== Zfp869 Zinc finger protein 869, Mus musculus ==

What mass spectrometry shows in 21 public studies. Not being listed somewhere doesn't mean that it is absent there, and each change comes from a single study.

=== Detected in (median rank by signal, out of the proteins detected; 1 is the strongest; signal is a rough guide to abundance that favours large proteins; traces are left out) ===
MIN6 cells	#3400 of 8300 (1 study)
retinal progenitor cells	#2700 of 4700 (1 study)
kidney	#3900 of 6800 (1 study)
CD8+ T cells	#4200 of 7400 (2 studies, 3800 to 4500)
bone marrow inflammatory monocytes	#4100 of 6700 (1 study)
somites	#4400 of 7800 (1 study)
posterior presomitic mesoderm	#4500 of 7800 (1 study)
hepatoma cells	#4900 of 8600 (1 study)
NSC-34 cells	#4300 of 6300 (1 study)
CD4+ T cells	#4700 of 7400 (3 studies, 4200 to 5400)
Th2 cells	#4700 of 7200 (1 study)
anterior presomitic mesoderm	#5000 of 7800 (1 study)
B cells	#5000 of 7500 (1 study)
spleen	#5600 of 8300 (1 study)
kidney glomerulus	#6000 of 8800 (1 study)

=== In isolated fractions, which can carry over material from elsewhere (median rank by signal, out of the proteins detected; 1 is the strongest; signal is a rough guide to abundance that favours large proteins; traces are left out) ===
embryonic stem cells, chromatin	#2300 of 7900 (1 study)

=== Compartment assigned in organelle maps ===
cytoplasm	liver

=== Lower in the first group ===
4 weeks vs 1 week of age [brain of C57BL/6J mice]: 2.2x (n=9)
CD3/CD28 stimulation for 48 h vs not stimulated, Foxk1 knockout [CD8+ T cells from wild-type mice]: 1.8x (n=4)
200 nM halofuginone (5 h) vs untreated, in eIF2α S/S cells [mouse embryonic fibroblasts with wild-type eIF2α (S/S)]: 1.6x (n=2)

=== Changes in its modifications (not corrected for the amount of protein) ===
S523 phosphorylation (Q9DC47): dexamethasone vs untreated, both insulin-stimulated [mouse 3T3-L1 adipocytes differentiated in culture]: 1.6x higher (n=4)